BH3 interacting domain death agonist (BID) in Bos taurus

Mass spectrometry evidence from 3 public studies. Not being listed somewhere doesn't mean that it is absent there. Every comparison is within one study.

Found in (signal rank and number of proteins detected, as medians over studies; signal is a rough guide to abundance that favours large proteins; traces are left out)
- MDBK cells (Bos taurus with Caprine alphaherpesvirus 1) — rank 1500 of 3100 (1 study)
- MDBK cells — rank 1500 of 3100 (1 study)
- granulosa cells — rank 2800 of 4100 (1 study)
- kidney — rank 3200 of 5200 (1 study)